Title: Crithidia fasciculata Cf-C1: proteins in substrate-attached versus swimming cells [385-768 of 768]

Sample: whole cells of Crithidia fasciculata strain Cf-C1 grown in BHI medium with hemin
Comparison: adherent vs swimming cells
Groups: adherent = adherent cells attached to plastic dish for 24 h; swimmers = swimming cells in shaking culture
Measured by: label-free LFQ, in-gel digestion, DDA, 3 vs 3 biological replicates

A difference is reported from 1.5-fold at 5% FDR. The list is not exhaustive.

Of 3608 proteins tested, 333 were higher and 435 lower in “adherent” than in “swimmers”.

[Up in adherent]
CFAC1_250033300, unspecified product; 1.8x
CFAC1_250032800, NOL1/NOP2/sun family, putative; 1.8x
CFAC1_300021700, p450 reductase, putative; 1.8x
CFAC1_260006600, hypothetical protein, conserved; 1.8x
CFAC1_090019900, UDP-sugar pyrophosphorylase; 1.8x
CFAC1_250021700, fructose-1,6-bisphosphate aldolase; 1.8x
CFAC1_080022800, peptide methionine sulfoxide reductase-like; 1.8x
CFAC1_140022400, Mitochondrial carrier protein, putative; 1.8x
CFAC1_210033900, D-lactate dehydrogenase-like protein; 1.8x
CFAC1_300083300, 60S ribosomal subunit protein L31, putative; 1.8x
CFAC1_250026700, universal minicircle sequence binding protein (UMSBP), putative; 1.8x
CFAC1_030019300, 60S ribosomal protein L10, putative; 1.8x
CFAC1_290058300, ribosomal protein L3, putative; 1.8x
CFAC1_080012700, 60S ribosomal protein L7a, putative; 1.8x
CFAC1_030010600, beta-fructofuranosidase-like protein; 1.8x
CFAC1_250019300, ribosomal protein L24, putative; 1.8x
CFAC1_280032500, DEAD/DEAH box helicase/Helicase conserved C-terminal domain containing protein, putative; 1.8x
CFAC1_300049600, TPR repeat/Tetratricopeptide repeat, putative; 1.8x
CFAC1_210005500, 60S ribosomal protein L17, putative; 1.8x
CFAC1_260021200, hypothetical protein, conserved; 1.8x
CFAC1_220017700, hypothetical protein, conserved; 1.8x
CFAC1_110026100, delta-4 fatty acid desaturase; 1.8x
CFAC1_290048800, ATP-dependent RNA helicase, putative; 1.8x
CFAC1_270023400, biotin/lipoate protein ligase-like protein; 1.8x
CFAC1_300048600, 60S ribosomal protein L2, putative; 1.8x
CFAC1_190020400, small nuclear ribonucleoprotein, putative; 1.8x
CFAC1_270024900, NAD binding domain of 6-phosphogluconate dehydrogenase/NAD-binding of NADP-dependent 3-hydroxyisobutyrate dehydrogenase,; 1.8x
CFAC1_180010700, Ribosomal RNA-processing protein 8, putative; 1.8x
CFAC1_190032900, Acetyltransferase (GNAT) family, putative; 1.8x
CFAC1_270065700, mutt/nudix family protein-like protein; 1.8x
CFAC1_090022200, NUC130/3NT domain/SDA1, putative; 1.8x
CFAC1_240035500, aldose 1-epimerase-like protein; 1.8x
CFAC1_190041800, RNA-binding protein, putative; 1.8x
CFAC1_280048500, predicted C2 domain protein; 1.8x
CFAC1_180021600, 60S ribosomal protein L19, putative; 1.8x
CFAC1_250017200, 40S ribosomal protein S18, putative; 1.8x
CFAC1_180020900, glutamine synthetase, putative; 1.8x
CFAC1_060010400, 60S acidic ribosomal protein P2, putative; 1.8x
CFAC1_120011200, hypothetical protein, conserved; 1.8x
CFAC1_290057500, 40S ribosomal protein S19 protein, putative; 1.7x
CFAC1_130027100, 60S ribosomal protein L32; 1.7x
CFAC1_190039700, superoxide dismutase, putative; 1.7x
CFAC1_070016200, 40S ribosomal protein S5; 1.7x
CFAC1_300016900, P27 protein, putative; 1.7x
CFAC1_180008600, Midasin, putative; 1.7x
CFAC1_140023000, hypothetical protein, conserved; 1.7x
CFAC1_300087200, ribulose-phosphate 3-epimerase, putative; 1.7x
CFAC1_050009500, ribosomal protein S7, putative; 1.7x
CFAC1_200017500, ribosomal protein L1a, putative; 1.7x
CFAC1_260062100, ribosomal protein L15, putative; 1.7x
CFAC1_060006300, Met-10+ like-protein, putative; 1.7x
CFAC1_290008400, hypothetical protein, conserved; 1.7x
CFAC1_280041500, 60S ribosomal protein L34, putative; 1.7x
CFAC1_130027500, SET domain containing protein, putative; 1.7x
CFAC1_260043700, ATPases associated with a variety of cellular activities, putative; 1.7x
CFAC1_240036300, zinc finger protein family member, putative; 1.7x
CFAC1_060012600, arginine N-methyltransferase, putative; 1.7x
CFAC1_220041200, 40S ribosomal protein S4, putative; 1.7x
CFAC1_290038300, 60S ribosomal protein L13a, putative; 1.7x
CFAC1_260008500, hexokinase, putative; 1.7x
CFAC1_250013300, ubiquitin/ribosomal protein S27a, putative; 1.7x
CFAC1_220010100, RNA-binding protein, putative; 1.7x
CFAC1_090010500, Probable N6-adenine methyltransferase, putative; 1.7x
CFAC1_300087400, Gim5A protein, putative; 1.7x
CFAC1_290041200, uracil phosphoribosyltransferase, putative; 1.7x
CFAC1_280050400, 60S ribosomal protein L18, putative; 1.7x
CFAC1_210025700, SRP19 protein, putative; 1.7x
CFAC1_250046000, Male sterility protein, putative; 1.7x
CFAC1_090009400, Dihydrouridine synthase (Dus), putative; 1.7x
CFAC1_210043900, 40S ribosomal protein S13, putative; 1.7x
CFAC1_280051200, WD40 repeats, putative; 1.7x
CFAC1_280044800, hypothetical protein, conserved; 1.7x
CFAC1_280071200, glucose transporter 3; 1.7x
CFAC1_250051400, 40S ribosomal protein S8, putative; 1.7x
CFAC1_190014100, RNA binding protein, putative; 1.7x
CFAC1_300074600, Double RNA binding domain protein 9; 1.7x
CFAC1_280041700, 60S ribosomal protein L10a, putative; 1.7x
CFAC1_210016800, malic enzyme, putative; 1.7x
CFAC1_300063400, 60S ribosomal protein L5, putative; 1.7x
CFAC1_100019700, hypothetical protein, conserved; 1.7x
CFAC1_280068600, eukaryotic translation initation factor 4 gamma, putative; 1.6x
CFAC1_300064700, U3 small nucleolar RNA-associated protein 6, putative; 1.6x
CFAC1_160029400, hypothetical protein, conserved; 1.6x
CFAC1_120013100, aspartate carbamoyltransferase, putative; 1.6x
CFAC1_130013100, metallo-peptidase, Clan MG, Family M24; 1.6x
CFAC1_200027300, fumarate hydratase, putative; 1.6x
CFAC1_300071600, ATP-dependent RNA helicase-like protein; 1.6x
CFAC1_300088500, 60S ribosomal protein L23, putative; 1.6x
CFAC1_260057000, ribosomal protein S26, putative; 1.6x
CFAC1_290064800, peroxisome biosynthesis protein-like protein; 1.6x
CFAC1_280041600, 40S ribosomal protein S27-1, putative; 1.6x
CFAC1_250029700, 60S ribosomal protein L37a; 1.6x
CFAC1_280049300, ATP-dependent RNA helicase-like protein; 1.6x
CFAC1_270062600, kinetoplast-associated protein-like protein; 1.6x
CFAC1_280015600, hypothetical protein, conserved; 1.6x
CFAC1_290007300, 60S ribosomal protein L7, putative; 1.6x
CFAC1_290070100, Thiamine pyrophosphate enzyme, N-terminal TPP binding domain/Thiamine pyrophosphate enzyme, central domain/Thiamine pyro; 1.6x
CFAC1_280073000, 40S ribosomal protein S8, putative; 1.6x
CFAC1_280057500, 40S ribosomal protein SA, putative; 1.6x
CFAC1_030016900, nascent polypeptide associated complex subunit- like protein, copy 1; 1.6x
CFAC1_300016700, 40S ribosomal protein S14; 1.6x
CFAC1_280016300, 60S ribosomal protein L6, putative; 1.6x
CFAC1_290067000, 60S ribosomal protein L21, putative; 1.6x
CFAC1_060007300, ATP-binding cassette protein subfamily F, member 1, putative; 1.6x
CFAC1_140012000, serine carboxypeptidase (CBP1), putative; 1.6x
CFAC1_240006300, 60S ribosomal protein L11 (L5, L16); 1.6x
CFAC1_300017600, ribosomal protein S20, putative; 1.6x
CFAC1_190012000, ATP-dependent RNA helicase-like protein, putative; 1.6x
CFAC1_180021300, Fructose-bisphosphate aldolase class-I, putative; 1.6x
CFAC1_050016300, hypothetical protein, conserved; 1.6x
CFAC1_270055700, zinc transporter-like protein; 1.6x
CFAC1_090020900, Domain of unknown function (DUF1726)/Helicase/GNAT acetyltransferase 2/Possible tRNA binding domain containing protein,; 1.6x
CFAC1_280057900, kinesin-like protein, putative; 1.6x
CFAC1_280076600, Cytochrome b5-like Heme/Steroid binding domain containing protein, putative; 1.6x
CFAC1_010010400, alcohol dehydrogenase, putative; 1.6x
CFAC1_220046400, 60S ribosomal protein L44, putative; 1.6x
CFAC1_240036100, NADH:flavin oxidoreductase / NADH oxidase family, putative; 1.6x
CFAC1_180024900, hypothetical protein, conserved; 1.6x
CFAC1_300066300, Glycosyl hydrolase family 3 N terminal domain/Glycosyl hydrolase family 3 C-terminal domain containing protein, putative; 1.6x
CFAC1_280021300, hypothetical protein; 1.6x
CFAC1_180023400, 60S ribosomal protein L23a, putative; 1.6x
CFAC1_300101000, hypothetical protein, conserved; 1.6x
CFAC1_250020900, 40S ribosomal protein S9, putative; 1.6x
CFAC1_280007400, WD domain, G-beta repeat, putative; 1.6x
CFAC1_170022800, SPFH domain / Band 7 family, putative; 1.6x
CFAC1_230022100, nucleolar GTP-binding protein, putative; 1.6x
CFAC1_200032500, 60S ribosomal protein L13, putative; 1.6x
CFAC1_170030200, ribosomal protein S11 homolog; 1.6x
CFAC1_220039400, NADH-cytochrome b5 reductase, putative; 1.5x
CFAC1_300007800, histone H2B variant; 1.5x
CFAC1_270055500, WD domain, G-beta repeat, putative; 1.5x
CFAC1_210006500, unspecified product; 1.5x
CFAC1_240030100, 40S ribosomal protein S3A, putative; 1.5x
CFAC1_070007000, hypothetical protein, conserved; 1.5x
CFAC1_290049800, ubiquitin-like protein; 1.5x
CFAC1_290053700, ribosomal protein l35a, putative; 1.5x
CFAC1_060020800, Cytochrome b5-like Heme/Steroid binding domain containing protein, putative; 1.5x
CFAC1_260045000, RNA recognition motif. (a.k.a. RRM, RBD, or RNP domain), putative; 1.5x
CFAC1_070013600, 40S ribosomal protein S21, putative; 1.5x
CFAC1_300072200, HEAT repeat, putative; 1.5x
CFAC1_300102300, 60S ribosomal protein L37; 1.5x
CFAC1_300064900, 40S ribosomal protein S6, putative; 1.5x
CFAC1_280024200, Putative RNA-binding Domain in PseudoUridine synthase and Archaeosine transglycosylase, putative; 1.5x
CFAC1_290016500, 40S ribosomal protein S16, putative; 1.5x
CFAC1_190043700, ATP binding protein-like protein; 1.5x
CFAC1_220013100, DnaJ domain containing protein, putative; 1.5x
CFAC1_300044500, receptor for activated C kinase 1; 1.5x
CFAC1_300042100, 40S ribosomal protein S17, putative; 1.5x
CFAC1_260016500, peroxisome targeting signal 1 receptor, putative; 1.5x
CFAC1_230036100, 60S acidic ribosomal subunit protein, putative; 1.5x
CFAC1_300063900, 60S ribosomal protein L36, putative; 1.5x

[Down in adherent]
CFAC1_060007700, delta-1-pyrroline-5-carboxylate dehydrogenase, putative; 2.2x
CFAC1_020022000, Amidinotransferase, putative; 2.2x
CFAC1_260036500, Pleckstrin homology domain, putative; 2.2x
CFAC1_110024800, hypothetical protein, conserved; 2.2x
CFAC1_130012900, hypothetical protein, conserved; 2.2x
CFAC1_200017600, Ankyrin repeats (3 copies), putative; 2.2x
CFAC1_290072800, Cytoplasmic dynein 2 heavy chain (DYNC2H1), putative; 2.2x
CFAC1_280036800, hypothetical protein, conserved; 2.2x
CFAC1_040008300, Amastin surface glycoprotein, putative; 2.2x
CFAC1_130022700, 2-oxoisovalerate dehydrogenase alpha subunit, putative; 2.2x
CFAC1_110026000, TPR repeat/DnaJ domain containing protein, putative; 2.1x
CFAC1_190009100, WD40 repeats, putative; 2.1x
CFAC1_260029100, conserved hypothetical protein, putative; 2.1x
CFAC1_060018200, cytoplasmic l-asparaginase i-like protein; 2.1x
CFAC1_060016400, ecotin, putative; 2.1x
CFAC1_230031100, aminopeptidase, putative; 2.1x
CFAC1_170025100, GDSL-like Lipase/Acylhydrolase family, putative; 2.1x
CFAC1_090015300, OSM3-like kinesin, putative; 2.1x
CFAC1_290026700, proline oxidase, mitochondrial precursor-like protein; 2.1x
CFAC1_280058200, aldehyde dehydrogenase, putative; 2.1x
CFAC1_290025800, trifunctional enzyme alpha subunit, mitochondrial precursor-like protein; 2.1x
CFAC1_220046200, Cytoplasmic dynein 2 heavy chain (DYNC2H1), putative; 2.1x
CFAC1_290008700, aminopeptidase-like protein; 2.1x
CFAC1_170026700, Domain of unknown function (DUF1935), putative; 2.1x
CFAC1_230010500, Parkin co-regulated protein, putative; 2.1x
CFAC1_210032200, NLI interacting factor-like phosphatase, putative; 2.1x
CFAC1_230040100, cysteine desulfurase, putative; 2.1x
CFAC1_240029500, enoyl-CoA hydratase/isomerase family protein, conserved; 2.1x
CFAC1_250048200, hypothetical protein, conserved; 2.1x
CFAC1_240048400, cAMP specific phosphodiesterase, putative; 2.1x
CFAC1_300040500, 2-oxoglutarate dehydrogenase, E2 component, dihydrolipoamide succinyltransferase, putative; 2x
CFAC1_140015100, citrate synthase, putative; 2x
CFAC1_150018300, acetyl-CoA synthetase, putative; 2x
CFAC1_270024200, N-acyl-L-amino acid amidohydrolase, putative; 2x
CFAC1_020007900, dihydrolipoamide branched chain transacylase, putative; 2x
CFAC1_050010600, long-chain-fatty-acid-CoA ligase, putative; 2x
CFAC1_070006300, inorganic pyrophosphatase, putative; 2x
CFAC1_220043500, Penicillin amidase, putative; 2x
CFAC1_180019600, endo-1,4-beta-xylanase z precursor-like protein; 2x
CFAC1_290046600, hypothetical protein, conserved; 2x
CFAC1_200026200, hypothetical protein, conserved; 2x
CFAC1_300020700, hypothetical protein, conserved; 2x
CFAC1_220023800, Clusterin-associated protein-1, putative; 2x
CFAC1_300086500, iron-sulfur cluster assembly protein, putative; 2x
CFAC1_220008400, electron transfer flavoprotein, putative; 2x
CFAC1_210025100, choline/Carnitine o-acyltransferase-like protein; 2x
CFAC1_290034800, enoyl-; 2x
CFAC1_160018800, ADP-ribosylglycohydrolase, putative; 2x
CFAC1_280060600, NADH dehydrogenase, putative; 2x
CFAC1_230030100, Radial spokehead-like protein, putative; 2x
CFAC1_260016800, hypothetical protein; 2x
CFAC1_260006500, WD domain, G-beta repeat, putative; 2x
CFAC1_290070000, target of rapamycin kinase (TOR) kinase 3; 2x
CFAC1_180030900, Thioredoxin, putative; 2x
CFAC1_270064100, KH domain/Domain of unknown function (DUF1771)/Smr domain containing protein, putative; 2x
CFAC1_200008900, Isochorismatase family, putative; 2x
CFAC1_090007400, peptidase T, putative, metallo-peptidase, ClanMH, family M20B; 2x
CFAC1_160016900, hypothetical protein, conserved; 2x
CFAC1_250009700, NUDIX hydrolase protein, conserved; 1.9x
CFAC1_150013700, acetyl-CoA synthetase, putative; 1.9x
CFAC1_300085100, acyl transferase-like protein, putative; 1.9x
CFAC1_290029800, Domain of unknown function (DUF1935), putative; 1.9x
CFAC1_130016100, WD40 repeats, putative; 1.9x
CFAC1_300059000, Transferase family, putative; 1.9x
CFAC1_300031600, Thiopurine S-methyltransferase (TPMT), putative; 1.9x
CFAC1_300019300, long-chain-fatty-acid-CoA ligase, putative; 1.9x
CFAC1_210026700, peptidyl dipeptidase, putative; 1.9x
CFAC1_090016400, META domain containing protein, putative; 1.9x
CFAC1_220013400, hypothetical protein, conserved; 1.9x
CFAC1_070011900, aminopeptidase, putative; 1.9x
CFAC1_260009900, Protein of unknown function (DUF667), putative; 1.9x
CFAC1_130020400, WD domain, G-beta repeat, putative; 1.9x
CFAC1_210029800, TPR-repeat protein, putative; 1.9x
CFAC1_150011100, hypothetical protein, conserved; 1.9x
CFAC1_220018500, Cytoplasmic dynein 2 heavy chain (DYNC2H1), putative; 1.9x
CFAC1_170007300, hypothetical protein, conserved; 1.9x
CFAC1_210007800, dynein intermediate-chain-like protein; 1.9x
CFAC1_260011400, hypothetical protein, conserved; 1.9x
CFAC1_290023100, WWE domain/WD domain, G-beta repeat, putative; 1.9x
CFAC1_110027100, inositol-3-phosphate synthase; 1.9x
CFAC1_260013900, hypothetical protein, conserved; 1.9x
CFAC1_260058500, Beta-lactamase superfamily domain containing protein, putative; 1.9x
CFAC1_280008400, Ankyrin repeats (3 copies), putative; 1.9x
CFAC1_260014400, short chain dehydrogenase, putative; 1.9x
CFAC1_280065700, Nitroreductase family, putative; 1.9x
CFAC1_190029800, iron superoxide dismutase, putative; 1.9x
CFAC1_210041000, hypothetical protein, conserved; 1.9x
CFAC1_150020000, actin interacting protein-like protein; 1.9x
CFAC1_060008000, long-chain-fatty-acid-CoA ligase, putative; 1.9x
CFAC1_220029900, carboxypeptidase, putative; 1.9x
CFAC1_190018400, Mannitol dehydrogenase Rossmann domain/Mannitol dehydrogenase C-terminal domain containing protein, putative; 1.9x
CFAC1_020020300, Methyltransferase domain containing protein, putative; 1.9x
CFAC1_270034700, hypothetical protein, conserved; 1.9x
CFAC1_170028000, axoneme central apparatus protein, putative; 1.9x
CFAC1_260016300, OTU-like cysteine protease, putative; 1.9x
CFAC1_220009200, hypothetical protein, conserved; 1.9x
CFAC1_170027200, small myristoylated protein-1; 1.9x
CFAC1_250053800, cullin-like protein-like protein; 1.9x
CFAC1_260024000, unspecified product; 1.8x
CFAC1_260013300, metallo-beta-lactamase family-like protein; 1.8x
CFAC1_200035500, TPR repeat, putative; 1.8x
CFAC1_290005300, Protein of unknown function (DUF1498), putative; 1.8x
CFAC1_010006200, ribonuclease mar1; 1.8x
CFAC1_140013000, aconitase, putative; 1.8x
CFAC1_230045500, hypothetical protein, conserved; 1.8x
CFAC1_050022300, N-acetyltransferase, putative; 1.8x
CFAC1_210041800, hypothetical protein, conserved; 1.8x
CFAC1_230008600, adenylate kinase, putative; 1.8x
CFAC1_300081100, glycerol kinase, glycosomal, putative; 1.8x
CFAC1_140019600, 5-oxoprolinase, putative; 1.8x
CFAC1_160015700, voltage-dependent anion-selective channel, putative; 1.8x
CFAC1_300062100, dynein-associated roadblock protein-like protein; 1.8x
CFAC1_090018800, hydrolase-like protein; 1.8x
CFAC1_120012900, hypothetical protein, conserved; 1.8x
CFAC1_020020600, Legume-like lectin family, putative; 1.8x
CFAC1_070005870, Amidohydrolase family, putative; 1.8x
CFAC1_210015500, MCAK-like kinesin, putative; 1.8x
CFAC1_250034600, tyrosine/nicotianamine family aminotransferase, putative; 1.8x
CFAC1_080006300, acetylornithine deacetylase (ArgE), putative; 1.8x
CFAC1_210012200, aspartate aminotransferase, putative; 1.8x
CFAC1_300062900, hypothetical protein, conserved; 1.8x
CFAC1_120017300, flagellar calcium-binding protein, putative; 1.8x
CFAC1_130025000, Microtubule-binding protein MIP-T3, putative; 1.8x
CFAC1_280067000, Haloacid dehalogenase-like hydrolase, putative; 1.7x
CFAC1_100012200, hypothetical protein, conserved; 1.7x
CFAC1_280011000, autophagocytosis protein, putative; 1.7x
CFAC1_050010400, beta eliminating lyase,putative; 1.7x
CFAC1_230023600, serine/threonine-protein kinase a, putative; 1.7x
CFAC1_300018800, WD domain, G-beta repeat, putative; 1.7x
CFAC1_250040800, transportin2-like protein; 1.7x
CFAC1_300082000, riboflavin kinase/fmn adenylyltransferase-like protein; 1.7x
CFAC1_300095600, mitochondrial phosphate transporter, putative; 1.7x
CFAC1_010008300, Caspase domain containing protein, putative; 1.7x
CFAC1_240026600, Ubiquinol-cytochrome C reductase complex 14kD subunit, putative; 1.7x
CFAC1_300039800, serine hydroxymethyltranferase (SHMT-S); 1.7x
CFAC1_090012200, bis(5-nucleosyl)-tetraphosphatase, symmetrical-like protein; 1.7x
CFAC1_140020200, protein kinase A catalytic subunit; 1.7x
CFAC1_200028700, conserved hypothetical protein, putative; 1.7x
CFAC1_180008900, developmentally regulated phosphoprotein-like protein; 1.7x
CFAC1_270044900, peptidase m20/m25/m40 family-like protein; 1.7x
CFAC1_300055400, dynein light intermediate chain, putative; 1.7x
CFAC1_070005100, MORN repeat, putative; 1.7x
CFAC1_270051700, 3,2-trans-enoyl-CoA isomerase, mitochondrial precursor, putative; 1.7x
CFAC1_230027800, succinyl-coA:3-ketoacid-coenzyme A transferase, mitochondrial precursor, putative; 1.7x
CFAC1_270063200, acetylornithine deacetylase (ArgE), putative; 1.7x
CFAC1_170014700, Aldo/keto reductase family, putative; 1.7x
CFAC1_220022200, NPL4 family, putative; 1.7x
CFAC1_200032300, heat shock protein 20, putative; 1.7x
CFAC1_300098400; 1.7x
CFAC1_250027900, aldehyde dehydrogenase, putative; 1.7x
CFAC1_260043900, alcohol dehydrogenase, putative; 1.7x
CFAC1_100018800, heat shock protein 90, putative; 1.7x
CFAC1_270035000, hypothetical protein, conserved; 1.7x
CFAC1_280038400, 2-oxoglutarate dehydrogenase subunit, putative; 1.7x
CFAC1_110024600, phosphatidylserine synthase, putative; 1.7x
CFAC1_250006200, Catalase/Catalase-related immune-responsive, putative; 1.7x
CFAC1_250025100, nima-related protein kinase, putative; 1.7x
CFAC1_160031200, 6-phosphogluconolactonase; 1.6x
CFAC1_260052800, hypothetical protein, conserved; 1.6x
CFAC1_100026900, 3,2-trans-enoyl-CoA isomerase, mitochondrial precursor-like protein; 1.6x
CFAC1_280038300, NIPSNAP, putative; 1.6x
CFAC1_100016900, short chain dehydrogenase, putative; 1.6x
CFAC1_170009900, WD domain, G-beta repeat, putative; 1.6x
CFAC1_230042500, 2-oxoglutarate dehydrogenase subunit, putative; 1.6x
CFAC1_050014400, prolyl oligopeptidase, putative; 1.6x
CFAC1_300070300, adenine aminohydrolase; 1.6x
CFAC1_220046700, 5-methyltetrahydropteroyltriglutamate-homocysteine S-methyltransferase; 1.6x
CFAC1_040008200, hypothetical protein, conserved; 1.6x
CFAC1_260009400, Vps51/Vps67, putative; 1.6x
CFAC1_240041300, ATP-binding cassette protein subfamily G, member 4, putative; 1.6x
CFAC1_190016100, Mannitol dehydrogenase Rossmann domain/Mannitol dehydrogenase C-terminal domain containing protein, putative; 1.6x
CFAC1_280049600, asparaginase-like protein; 1.6x
CFAC1_170025900, calpain-like cysteine peptidase, putative; 1.6x
CFAC1_100025400, Tetratricopeptide repeat/TPR repeat, putative; 1.6x
CFAC1_160021400, hypothetical protein, conserved; 1.6x
CFAC1_250013500, Mitochondrial ATP synthase epsilon chain, putative; 1.6x
CFAC1_160021500, Methyltransferase domain containing protein, putative; 1.6x
CFAC1_150008200, endoribonuclease L-PSP (pb5), putative; 1.6x
CFAC1_010015200, N-acyl-L-amino acid amidohydrolase, putative; 1.6x
CFAC1_060010700, hypothetical protein; 1.6x
CFAC1_270017900, hypothetical protein, conserved; 1.6x
CFAC1_260034200, N-acyl-L-amino acid amidohydrolase, putative; 1.6x
CFAC1_140023700, pumilio protein 2, putative; 1.6x
CFAC1_200029300, rab-GDP dissociation inhibitor, putative; 1.6x
CFAC1_210025400, ELMO/CED-12 family, putative; 1.6x
CFAC1_270017400, hypothetical protein; 1.6x
CFAC1_080007000, metallo-peptidase, Clan ME, Family M16C; 1.6x
CFAC1_300087600, hypothetical protein, conserved; 1.6x
CFAC1_070011600, 3-methylcrotonoyl-CoA carboxylase beta subunit, putative; 1.6x
CFAC1_080006600, cytochrome c1, heme protein, mitochondrial precursor, putative; 1.6x
CFAC1_300059600, rieske iron-sulfur protein, mitochondrial precursor, putative; 1.6x
CFAC1_120017700, sucrose-phosphate synthase-like protein; 1.6x
CFAC1_270068700, methylcrotonoyl-coa carboxylase biotinylated subunitprotein-like protein; 1.6x
CFAC1_130012700, hypothetical protein, conserved; 1.6x
CFAC1_280007900, peptidyl dipeptidase, putative; 1.6x
CFAC1_020022300, hypothetical protein, conserved; 1.6x
CFAC1_230015500, Domain of unknown function (DUF1935), putative; 1.6x
CFAC1_230039200, intraflagellar transport protein IFT88, putative; 1.6x
CFAC1_290020900, amidohydrolase, putative; 1.6x
CFAC1_060016700, unspecified product; 1.6x
CFAC1_040015900, WD domain, G-beta repeat, putative; 1.6x
CFAC1_130027700, ATP synthase F1 subunit gamma protein, putative; 1.6x
CFAC1_020024000, hypothetical protein, conserved; 1.6x
CFAC1_290038800, hypothetical protein, conserved; 1.6x
CFAC1_180024000, carbonic anhydrase family protein, putative; 1.6x
CFAC1_290069900, expression site-associated protein 5 (ESAG5), putative; 1.6x
CFAC1_300072400, aminopeptidase P, putative; 1.6x
CFAC1_290019100, hypothetical protein, conserved; 1.6x
CFAC1_210026500, peptidyl dipeptidase, putative; 1.6x
CFAC1_280077600, ATP synthase delta (OSCP) subunit, putative; 1.6x
CFAC1_090007700, peptidase T, putative, metallo-peptidase, ClanMH, family M20B; 1.6x
CFAC1_100017100, ADP-ribosylation factor-like protein 3A, putative; 1.6x
CFAC1_300035200, Rhodanese-like domain/Protein of unknown function (DUF2892), putative; 1.5x
CFAC1_180015300, N-ethylmaleimide-sensitive factor, putative; 1.5x
CFAC1_050011800, tricarboxylate carrier, putative; 1.5x
CFAC1_280013000, hypothetical protein, conserved; 1.5x
CFAC1_230016500, hypothetical protein, conserved; 1.5x
CFAC1_300090600, MAP kinase kinase-like protein; 1.5x
CFAC1_230031000, aminopeptidase, putative; 1.5x
CFAC1_160025900, RibD C-terminal domain containing protein, putative; 1.5x
CFAC1_210033700, branched-chain amino acid aminotransferase, putative; 1.5x
CFAC1_220035100, U-box domain containing protein, putative; 1.5x
CFAC1_220027700, ATP-binding cassette protein subfamily G, member 3, putative; 1.5x
CFAC1_240011500, Dynamin family, putative; 1.5x
CFAC1_090016100, META domain containing protein; 1.5x
CFAC1_240035400, aldose 1-epimerase-like protein; 1.5x
CFAC1_160026100, nitrilase, putative; 1.5x
CFAC1_290063700, Metallo-beta-lactamase superfamily, putative; 1.5x
CFAC1_270052700, HAD hydrolase, family IIA, putative; 1.5x
CFAC1_200028800, UDP-glucose:Glycoprotein Glucosyltransferase, putative; 1.5x
CFAC1_300058900, arginase; 1.5x
CFAC1_250051700, 3-hydroxy-3-methylglutaryl-CoA synthase, putative; 1.5x
CFAC1_290047700, p25-alpha, putative; 1.5x